MCA3 (Metacaspase-3), Plasmodium falciparum

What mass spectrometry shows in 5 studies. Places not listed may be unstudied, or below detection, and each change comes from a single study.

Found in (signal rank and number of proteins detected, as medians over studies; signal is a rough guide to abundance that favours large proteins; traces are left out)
- cultured cells  no. 930 of 4100 (1 study)
- gametocytes  no. 970 of 3300 (2 studies, 870 to 1100)

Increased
- GID1 knockout vs wild type [Plasmodium falciparum parasites in cultured human red blood cells, whole cell lysate]: 2.1x (n=5)
- GID2 knockout vs wild type [Plasmodium falciparum parasites in cultured human red blood cells, whole cell lysate]: 2.3x (n=5)

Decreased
- GD1 knockout vs wild type, day 3 [Plasmodium falciparum gametocytes in cultured human red blood cells]: 1.8x (n=5)
- GD1 knockout vs wild type, day 5 [Plasmodium falciparum gametocytes in cultured human red blood cells]: 3.1x (n=5)

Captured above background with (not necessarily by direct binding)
- PhIL1-BirA-GFP with biotin vs wild-type 3D7 with biotin [streptavidin pull-downs from Plasmodium falciparum PfPhIL1-BirA-GFP blood-stage parasites vs streptavidin pull-downs from Plasmodium falciparum 3D7 blood-stage parasites]: 10x (n=2)
- SPM3-BirA*-GFP pull-down vs parental control pull-down [streptavidin pull-downs from Plasmodium falciparum 3D7-iGP stage III gametocytes grown in human erythrocytes]: 2.8x (n=3)
- PfFBXO1-TurboID with biotin vs without biotin [streptavidin pull-downs from PfFBXO1-TurboID Plasmodium falciparum schizonts]: quantified only in biotin (n=3)